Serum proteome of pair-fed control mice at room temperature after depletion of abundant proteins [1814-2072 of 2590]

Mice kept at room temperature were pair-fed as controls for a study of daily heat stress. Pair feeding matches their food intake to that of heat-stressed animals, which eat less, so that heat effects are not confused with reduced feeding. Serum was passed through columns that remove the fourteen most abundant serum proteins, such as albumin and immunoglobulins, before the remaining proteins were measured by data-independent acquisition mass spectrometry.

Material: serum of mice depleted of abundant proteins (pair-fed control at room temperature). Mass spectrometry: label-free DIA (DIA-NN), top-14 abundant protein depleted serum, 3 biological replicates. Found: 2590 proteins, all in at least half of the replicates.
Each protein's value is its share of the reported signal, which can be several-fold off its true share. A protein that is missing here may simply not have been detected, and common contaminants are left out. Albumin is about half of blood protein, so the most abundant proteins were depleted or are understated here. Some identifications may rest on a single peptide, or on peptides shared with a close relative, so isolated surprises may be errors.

| gene | accession | protein name | abundance (ppm) |
| --- | --- | --- | --- |
| Tpk1 | Q9R0M5 | Thiamine pyrophosphokinase 1 | 7.2 |
| Serpina6 | Q06770 | Corticosteroid-binding globulin | 7.2 |
| Cotl1 | Q9CQI6 | Coactosin-like protein | 7.2 |
| Arhgef7/Arhgef6 | Q9ES28 | Rho guanine nucleotide exchange factor 7 | 7.1 |
| Trim33 | Q99PP7 | E3 ubiquitin-protein ligase TRIM33 | 7.1 |
| Ywhae | P62259 | 14-3-3 protein epsilon | 7.1 |
| Chmp7 | Q8R1T1 | Charged multivesicular body protein 7 | 7.1 |
| Eif2b5 | Q8CHW4 | Translation initiation factor eIF2B subunit epsilon | 7.1 |
| Gnptg | Q6S5C2 | N-acetylglucosamine-1-phosphotransferase subunit gamma | 7.1 |
| Vps33b | P59016 | Vacuolar protein sorting-associated protein 33B | 7.1 |
| Esyt2 | Q3TZZ7 | Extended synaptotagmin-2 | 7.1 |
| Spast | Q9QYY8 | Spastin | 7 |
| Mcm2 | P97310 | DNA replication licensing factor MCM2 | 7 |
| Sord | Q64442 | Sorbitol dehydrogenase | 7 |
| Klc1 | O88447 | Kinesin light chain 1 | 7 |
| Ddi2 | A2ADY9 | Protein DDI1 homolog 2 | 7 |
| Fn3k | Q9ER35 | Fructosamine-3-kinase | 7 |
| Ctsl | P06797 | Procathepsin L | 7 |
| Mrto4 | Q9D0I8 | mRNA turnover protein 4 homolog | 6.9 |
| Ywhah | P68510 | 14-3-3 protein eta | 6.9 |
| Man2b1 | O09159 | Lysosomal alpha-mannosidase | 6.9 |
| Rab31 | Q921E2 | Ras-related protein Rab-31 | 6.9 |
| Il1rapl1 | P59823 | Interleukin-1 receptor accessory protein-like 1 | 6.9 |
| G3bp1 | P97855 | Ras GTPase-activating protein-binding protein 1 | 6.9 |
| Gstm3 | P19639 | Glutathione S-transferase Mu 3 | 6.9 |
| Mgat4a | Q812G0 | Alpha-1,3-mannosyl-glycoprotein 4-beta-N-acetylglucosaminyltransferase A | 6.9 |
| Pgm3 | Q9CYR6 | Phosphoacetylglucosamine mutase | 6.8 |
| Map4k5 | Q8BPM2 | Mitogen-activated protein kinase kinase kinase kinase 5 | 6.8 |
| Mark3 | Q03141 | MAP/microtubule affinity-regulating kinase 3 | 6.8 |
| Pycr3 | Q9DCC4 | Pyrroline-5-carboxylate reductase 3 | 6.8 |
| Ctnnd1 | P30999 | Catenin delta-1 | 6.8 |
| Hnrnph1/Hnrnpf/Hnrnph2 | O35737 | Heterogeneous nuclear ribonucleoprotein H | 6.8 |
| Lipe | P54310 | Hormone-sensitive lipase | 6.8 |
| Pnp | P23492 | Purine nucleoside phosphorylase | 6.8 |
| Ccl7 | Q03366 | C-C motif chemokine 7 | 6.8 |
| Upf1 | Q9EPU0 | Regulator of nonsense transcripts 1 | 6.8 |
| Sh3pxd2b | A2AAY5 | SH3 and PX domain-containing protein 2B | 6.8 |
| Nxf1 | Q99JX7 | Nuclear RNA export factor 1 | 6.8 |
| Zc3h15 | Q3TIV5 | Zinc finger CCCH domain-containing protein 15 | 6.8 |
| Gnaz | O70443 | Guanine nucleotide-binding protein G(z) subunit alpha | 6.8 |
| Lcp2 | Q60787 | Lymphocyte cytosolic protein 2 | 6.8 |
| Ankmy2 | Q3TPE9 | Ankyrin repeat and MYND domain-containing protein 2 | 6.8 |
| Pnkp | Q9JLV6 | Bifunctional polynucleotide phosphatase/kinase | 6.8 |
| Dpys | Q9EQF5 | Dihydropyrimidinase | 6.8 |
| Vps26b | Q8C0E2 | Vacuolar protein sorting-associated protein 26B | 6.8 |
| Ccdc97 | Q9DBT3 | Coiled-coil domain-containing protein 97 | 6.7 |
| Csf1r | P09581 | Macrophage colony-stimulating factor 1 receptor | 6.7 |
| Was | P70315 | Actin nucleation-promoting factor WAS | 6.7 |
| Rufy1 | Q8BIJ7 | RUN and FYVE domain-containing protein 1 | 6.7 |
| Prkg1 | P0C605 | cGMP-dependent protein kinase 1 | 6.7 |
| Ranbp3 | Q9CT10 | Ran-binding protein 3 | 6.7 |
| Aven | Q9D9K3 | Cell death regulator Aven | 6.6 |
| Uchl5 | Q9WUP7 | Ubiquitin carboxyl-terminal hydrolase isozyme L5 | 6.6 |
| Top2b | Q64511 | DNA topoisomerase 2-beta | 6.6 |
| Pgs1 | Q8BHF7 | CDP-diacylglycerol--glycerol-3-phosphate 3-phosphatidyltransferase, mitochondrial | 6.6 |
| Hmbs | P22907 | Porphobilinogen deaminase | 6.6 |
| Rps26 | P62855 | Small ribosomal subunit protein eS26 | 6.6 |
| Bub3 | Q9WVA3 | Mitotic checkpoint protein BUB3 | 6.6 |
| Lsp1 | P19973 | Lymphocyte-specific protein 1 | 6.6 |
| Nt5c3b | Q3UFY7 | 7-methylguanosine phosphate-specific 5'-nucleotidase | 6.6 |
| Sema3g | Q4LFA9 | Semaphorin-3G | 6.6 |
| Sfrp1 | Q8C4U3 | Secreted frizzled-related protein 1 | 6.6 |
| Hpgd | Q8VCC1 | 15-hydroxyprostaglandin dehydrogenase [NAD(+)] | 6.6 |
| Aldh2 | P47738 | Aldehyde dehydrogenase, mitochondrial | 6.6 |
| H1-0 | P10922 | Histone H1.0 | 6.5 |
| Ldah | Q8BVA5 | Lipid droplet-associated hydrolase | 6.5 |
| Parva | Q9EPC1 | Alpha-parvin | 6.5 |
| Mb | P04247 | Myoglobin | 6.5 |
| Fkbp1b | Q9Z2I2 | Peptidyl-prolyl cis-trans isomerase FKBP1B | 6.5 |
| Dctn3 | Q9Z0Y1 | Dynactin subunit 3 | 6.5 |
| Dmxl2 | Q8BPN8 | DmX-like protein 2 | 6.5 |
| Akap12 | Q9WTQ5 | A-kinase anchor protein 12 | 6.5 |
| Ythdf1/Ythdf3/Ythdf2 | P59326 | YTH domain-containing family protein 1 | 6.5 |
| Copg2 | Q9QXK3 | Coatomer subunit gamma-2 | 6.5 |
| Tln2 | Q71LX4 | Talin-2 | 6.5 |
| Znf526 | Q8BI66 | Zinc finger protein 526 | 6.5 |
| Stmn1 | P54227 | Stathmin | 6.5 |
| Cd300ld3 | Q6SJQ5 | CMRF35-like molecule 3 | 6.5 |
| Arhgap17 | Q3UIA2 | Rho GTPase-activating protein 17 | 6.4 |
| Mypn/Palld | Q5DTJ9 | Myopalladin | 6.4 |
| Col18a1 | P39061 | Collagen alpha-1(XVIII) chain | 6.4 |
| Gas7 | Q60780 | Growth arrest-specific protein 7 | 6.4 |
| Hhip | Q7TN16 | Hedgehog-interacting protein | 6.4 |
| Ifrd2 | Q9D8U0 | Interferon-related developmental regulator 2 | 6.4 |
| Acap2 | Q6ZQK5 | Arf-GAP with coiled-coil, ANK repeat and PH domain-containing protein 2 | 6.4 |
| Prdx2 | Q61171 | Peroxiredoxin-2 | 6.4 |
| Pkp1 | P97350 | Plakophilin-1 | 6.4 |
| Ube2k | P61087 | Ubiquitin-conjugating enzyme E2 K | 6.4 |
| Eif3m | Q99JX4 | Eukaryotic translation initiation factor 3 subunit M | 6.3 |
| Snca | O55042 | Alpha-synuclein | 6.3 |
| Sae1 | Q9R1T2 | SUMO-activating enzyme subunit 1 | 6.3 |
| Eea1 | Q8BL66 | Early endosome antigen 1 | 6.3 |
| Bsg | P18572 | Basigin | 6.3 |
| Lgals9 | O08573 | Galectin-9 | 6.3 |
| Lgals1 | P16045 | Galectin-1 | 6.3 |
| Tst | P52196 | Thiosulfate sulfurtransferase | 6.3 |
| Prkaa2 | Q8BRK8 | 5'-AMP-activated protein kinase catalytic subunit alpha-2 | 6.3 |
| Syne1 | Q6ZWR6 | Nesprin-1 | 6.2 |
| Sfpq | Q8VIJ6 | Splicing factor, proline- and glutamine-rich | 6.2 |
| Psma5 | Q9Z2U1 | Proteasome subunit alpha type-5 | 6.2 |
| Bpnt2 | Q80V26 | Golgi-resident adenosine 3',5'-bisphosphate 3'-phosphatase | 6.2 |
| Prkar2b | P31324 | cAMP-dependent protein kinase type II-beta regulatory subunit | 6.2 |
| Gar1 | Q9CY66 | H/ACA ribonucleoprotein complex subunit 1 | 6.2 |
| Myh7b | A2AQP0 | Myosin-7B | 6.2 |
| Itgax | Q9QXH4 | Integrin alpha-X | 6.2 |
| Nploc4 | P60670 | Nuclear protein localization protein 4 homolog | 6.2 |
| Scyl2 | Q8CFE4 | SCY1-like protein 2 | 6.1 |
| Dock5 | B2RY04 | Dedicator of cytokinesis protein 5 | 6.1 |
| Dock2 | Q8C3J5 | Dedicator of cytokinesis protein 2 | 6.1 |
| Rin3 | P59729 | Ras and Rab interactor 3 | 6.1 |
| Trank1 | Q8BV79 | TPR and ankyrin repeat-containing protein 1 | 6.1 |
| Vta1 | Q9CR26 | Vacuolar protein sorting-associated protein VTA1 homolog | 6.1 |
| Mmrn2 | A6H6E2 | Multimerin-2 | 6.1 |
| Xdh | Q00519 | Xanthine dehydrogenase/oxidase | 6.1 |
| Sil1 | Q9EPK6 | Nucleotide exchange factor SIL1 | 6.1 |
| Aspscr1 | Q8VBT9 | Tether containing UBX domain for GLUT4 | 6.1 |
| Tfr2 | Q9JKX3 | Transferrin receptor protein 2 | 6.1 |
| Luc7l | Q9CYI4 | Putative RNA-binding protein Luc7-like 1 | 6.1 |
| Xrcc6 | P23475 | X-ray repair cross-complementing protein 6 | 6.1 |
| St3gal6 | Q8VIB3 | Type 2 lactosamine alpha-2,3-sialyltransferase | 6.1 |
| Ccdc47 | Q9D024 | PAT complex subunit CCDC47 | 6.1 |
| Snx15 | Q91WE1 | Sorting nexin-15 | 6.1 |
| Iqgap2 | Q3UQ44 | Ras GTPase-activating-like protein IQGAP2 | 6 |
| Dusp3 | Q9D7X3 | Dual specificity protein phosphatase 3 | 6 |
| Atf1/Creb1 | P81269 | Cyclic AMP-dependent transcription factor ATF-1 | 6 |
| Myh10 | Q61879 | Myosin-10 | 6 |
| Serpinb1a | Q9D154 | Leukocyte elastase inhibitor A | 6 |
| Ark2n | Q8BH50 | Protein ARK2N | 6 |
| Mical1 | Q8VDP3 | [F-actin]-monooxygenase MICAL1 | 6 |
| Eps8l1 | Q8R5F8 | Epidermal growth factor receptor kinase substrate 8-like protein 1 | 6 |
| Dpysl3 | Q62188 | Dihydropyrimidinase-related protein 3 | 6 |
| Vav2 | Q60992 | Guanine nucleotide exchange factor VAV2 | 6 |
| Rab3gap2 | Q8BMG7 | Rab3 GTPase-activating protein non-catalytic subunit | 6 |
| Plpbp | Q9Z2Y8 | Pyridoxal phosphate homeostasis protein | 6 |
| Sf3a2 | Q62203 | Splicing factor 3A subunit 2 | 6 |
| Rbsn | Q80Y56 | Rabenosyn-5 | 6 |
| Chil3 | O35744 | Chitinase-like protein 3 | 5.9 |
| Txnl1 | Q8CDN6 | Thioredoxin-like protein 1 | 5.9 |
| Pcsk9 | Q80W65 | Proprotein convertase subtilisin/kexin type 9 | 5.9 |
| Get4 | Q9D1H7 | Golgi to ER traffic protein 4 homolog | 5.9 |
| Cnn2 | Q08093 | Calponin-2 | 5.9 |
| Emilin2 | Q8K482 | EMILIN-2 | 5.8 |
| Trub2 | Q91WG3 | Pseudouridylate synthase TRUB2, mitochondrial | 5.8 |
| Atp2a1 | Q8R429 | Sarcoplasmic/endoplasmic reticulum calcium ATPase 1 | 5.8 |
| Plxna4 | Q80UG2 | Plexin-A4 | 5.8 |
| Hspe1 | Q64433 | 10 kDa heat shock protein, mitochondrial | 5.8 |
| Exoc8 | Q6PGF7 | Exocyst complex component 8 | 5.8 |
| Tnpo3 | Q6P2B1 | Transportin-3 | 5.7 |
| Rpe | Q8VEE0 | Ribulose-phosphate 3-epimerase | 5.7 |
| Umps | P13439 | Uridine 5'-monophosphate synthase | 5.7 |
| Reep2 | Q8VCD6 | Receptor expression-enhancing protein 2 | 5.7 |
| Rnpep | Q8VCT3 | Aminopeptidase B | 5.7 |
| Gng12 | Q9DAS9 | Guanine nucleotide-binding protein G(I)/G(S)/G(O) subunit gamma-12 | 5.7 |
| Wnk1 | P83741 | Serine/threonine-protein kinase WNK1 | 5.7 |
| Arsg | Q3TYD4 | Arylsulfatase G | 5.7 |
| Plin1 | Q8CGN5 | Perilipin-1 | 5.7 |
| Suclg2 | Q9Z2I8 | Succinate--CoA ligase [GDP-forming] subunit beta, mitochondrial | 5.7 |
| Nrp1 | P97333 | Neuropilin-1 | 5.7 |
| Mup20 | Q5FW60 | Major urinary protein 20 | 5.7 |
| Stxbp6 | Q8R3T5 | Syntaxin-binding protein 6 | 5.7 |
| Serpinb5 | P70124 | Serpin B5 | 5.7 |
| Rgs18 | Q99PG4 | Regulator of G-protein signaling 18 | 5.6 |
| Ppt1 | O88531 | Palmitoyl-protein thioesterase 1 | 5.6 |
| Arf2 | Q8BSL7 | ADP-ribosylation factor 2 | 5.6 |
| Usp8 | Q80U87 | Ubiquitin carboxyl-terminal hydrolase 8 | 5.6 |
| Hagh | Q99KB8 | Hydroxyacylglutathione hydrolase, mitochondrial | 5.6 |
| Ngf | P01139 | Beta-nerve growth factor | 5.6 |
| Vegfc | P97953 | Vascular endothelial growth factor C | 5.6 |
| Gapdhs | Q64467 | Glyceraldehyde-3-phosphate dehydrogenase, testis-specific | 5.5 |
| Gipc1 | Q9Z0G0 | PDZ domain-containing protein GIPC1 | 5.5 |
| Pecr | Q99MZ7 | Peroxisomal trans-2-enoyl-CoA reductase | 5.5 |
| Snrpg | P62309 | Small nuclear ribonucleoprotein G | 5.5 |
| Def6 | Q8C2K1 | Differentially expressed in FDCP 6 | 5.5 |
| Fkbp2 | P45878 | Peptidyl-prolyl cis-trans isomerase FKBP2 | 5.5 |
| Upf2 | A2AT37 | Regulator of nonsense transcripts 2 | 5.5 |
| Trappc6b | Q9D289 | Trafficking protein particle complex subunit 6B | 5.5 |
| Ruvbl1 | P60122 | RuvB-like 1 | 5.5 |
| Cbr3 | Q8K354 | Carbonyl reductase [NADPH] 3 | 5.5 |
| Stc1 | O55183 | Stanniocalcin-1 | 5.5 |
| Rgs3 | Q9DC04 | Regulator of G-protein signaling 3 | 5.5 |
| Cst3 | P21460 | Cystatin-C | 5.5 |
| Hapln1 | Q9QUP5 | Hyaluronan and proteoglycan link protein 1 | 5.5 |
| Fabp1 | P12710 | Fatty acid-binding protein, liver | 5.5 |
| Rgl2 | Q61193 | Ral guanine nucleotide dissociation stimulator-like 2 | 5.5 |
| Hsdl2 | Q2TPA8 | Hydroxysteroid dehydrogenase-like protein 2 | 5.5 |
| H2az1/H2az2 | P0C0S6 | Histone H2A.Z | 5.4 |
| Pdxdc1 | Q99K01 | Pyridoxal-dependent decarboxylase domain-containing protein 1 | 5.4 |
| Myo9b | Q9QY06 | Unconventional myosin-IXb | 5.4 |
| Ecrg4 | Q99LS0 | Augurin | 5.4 |
| Ntn1 | O09118 | Netrin-1 | 5.3 |
| Ppp6r2 | Q8R3Q2 | Serine/threonine-protein phosphatase 6 regulatory subunit 2 | 5.3 |
| Pdia6 | Q922R8 | Protein disulfide-isomerase A6 | 5.3 |
| Mad2l1bp | Q9DCX1 | MAD2L1-binding protein | 5.2 |
| Serpinb2 | P12388 | Plasminogen activator inhibitor 2, macrophage | 5.2 |
| Isg20 | Q9JL16 | Interferon-stimulated gene 20 kDa protein | 5.2 |
| Thrap3 | Q569Z6 | Thyroid hormone receptor-associated protein 3 | 5.2 |
| Qrich1 | Q3UA37 | Transcriptional regulator QRICH1 | 5.2 |
| Eps15 | P42567 | Epidermal growth factor receptor substrate 15 | 5.2 |
| Ppcs | Q8VDG5 | Phosphopantothenate--cysteine ligase | 5.2 |
| Epb41l3 | Q9WV92 | Band 4.1-like protein 3 | 5.1 |
| Pir | Q9D711 | Pirin | 5.1 |
| Ube4a | E9Q735 | Ubiquitin conjugation factor E4 A | 5.1 |
| Osbp | Q3B7Z2 | Oxysterol-binding protein 1 | 5.1 |
| Selenoh | Q3UQA7 | Selenoprotein H | 5.1 |
| Col6a1 | Q04857 | Collagen alpha-1(VI) chain | 5.1 |
| Hnrnpul2 | Q00PI9 | Heterogeneous nuclear ribonucleoprotein U-like protein 2 | 5.1 |
| Mat2b | Q99LB6 | Methionine adenosyltransferase 2 subunit beta | 5.1 |
| Micu1 | Q8VCX5 | Calcium uptake protein 1, mitochondrial | 5.1 |
| Smarcc2 | Q6PDG5 | SWI/SNF complex subunit SMARCC2 | 5.1 |
| Mat2a | Q3THS6 | S-adenosylmethionine synthase isoform type-2 | 5 |
| Iqsec1 | Q8R0S2 | IQ motif and SEC7 domain-containing protein 1 | 5 |
| Mgll | O35678 | Monoglyceride lipase | 5 |
| Atp5mj | P56379 | ATP synthase F(0) complex subunit j, mitochondrial | 5 |
| Znf207 | Q9JMD0 | BUB3-interacting and GLEBS motif-containing protein ZNF207 | 5 |
| Skp1 | Q9WTX5 | S-phase kinase-associated protein 1 | 5 |
| Cyth3/Cyth2/Cyth1 | O08967 | Cytohesin-3 | 5 |
| Dok1 | P97465 | Docking protein 1 | 5 |
| Cert1 | Q9EQG9 | Ceramide transfer protein | 5 |
| Plcl2 | Q8K394 | Inactive phospholipase C-like protein 2 | 5 |
| Pdxk | Q8K183 | Pyridoxal kinase | 5 |
| Gstm5 | P48774 | Glutathione S-transferase Mu 5 | 5 |
| RO60 | O08848 | RNA-binding protein Ro60 | 4.9 |
| Glmn | Q8BZM1 | Glomulin | 4.9 |
| Rab3gap1 | Q80UJ7 | Rab3 GTPase-activating protein catalytic subunit | 4.9 |
| Tnfrsf11b | O08712 | Tumor necrosis factor receptor superfamily member 11B | 4.9 |
| Lmna | P48678 | Prelamin-A/C | 4.9 |
| P4hb | P09103 | Protein disulfide-isomerase | 4.9 |
| Mybpc3 | O70468 | Myosin-binding protein C, cardiac-type | 4.9 |
| Hectd3 | Q3U487 | E3 ubiquitin-protein ligase HECTD3 | 4.9 |
| Prkab1 | Q9R078 | 5'-AMP-activated protein kinase subunit beta-1 | 4.9 |
| Pmm1 | O35621 | Phosphomannomutase 1 | 4.9 |
| Hsd17b10 | O08756 | 3-hydroxyacyl-CoA dehydrogenase type-2 | 4.9 |
| Nadsyn1 | Q711T7 | Glutamine-dependent NAD(+) synthetase | 4.9 |
| Scyl1 | Q9EQC5 | N-terminal kinase-like protein | 4.9 |
| Aldh6a1 | Q9EQ20 | Methylmalonate-semialdehyde/malonate-semialdehyde dehydrogenase [acylating], mitochondrial | 4.9 |
| Pecam1 | Q08481 | Platelet endothelial cell adhesion molecule | 4.9 |
| Tpm4 | Q6IRU2 | Tropomyosin alpha-4 chain | 4.9 |
| Nid1 | P10493 | Nidogen-1 | 4.8 |
| Npepl1 | Q6NSR8 | Probable aminopeptidase NPEPL1 | 4.8 |
| Tjp1 | P39447 | Tight junction protein 1 | 4.8 |
| Chd1l | Q9CXF7 | Chromodomain-helicase-DNA-binding protein 1-like | 4.8 |
| Aldh3b2/Aldh3b3/Aldh3b1 | E9Q3E1 | Aldehyde dehydrogenase family 3 member B2 | 4.8 |
| Pus1 | Q9WU56 | Pseudouridylate synthase 1 homolog | 4.8 |
| Ap2s1 | P62743 | AP-2 complex subunit sigma | 4.8 |
| B4galt1 | P15535 | Beta-1,4-galactosyltransferase 1 | 4.8 |
| Ifi205a | Q8CGE8 | Interferon-activable protein 205-A | 4.8 |
| Sdcbp | O08992 | Syntenin-1 | 4.8 |
| Chdh | Q8BJ64 | Choline dehydrogenase, mitochondrial | 4.8 |
| Pc | Q05920 | Pyruvate carboxylase, mitochondrial | 4.8 |
| Arl3 | Q9WUL7 | ADP-ribosylation factor-like protein 3 | 4.7 |
| Apobr | Q8VBT6 | Apolipoprotein B receptor | 4.7 |
| Rps21 | Q9CQR2 | Small ribosomal subunit protein eS21 | 4.7 |
| Mmp2 | P33434 | 72 kDa type IV collagenase | 4.7 |
| Srpra | Q9DBG7 | Signal recognition particle receptor subunit alpha | 4.7 |
| Rassf2 | Q8BMS9 | Ras association domain-containing protein 2 | 4.7 |
| Cyp3a13 | Q64464 | Cytochrome P450 3A13 | 4.7 |
| Mpp2/Pals2 | Q9WV34 | MAGUK p55 subfamily member 2 | 4.7 |
| Acox1 | Q9R0H0 | Peroxisomal acyl-coenzyme A oxidase 1 | 4.7 |
| Phpt1 | Q9DAK9 | 14 kDa phosphohistidine phosphatase | 4.7 |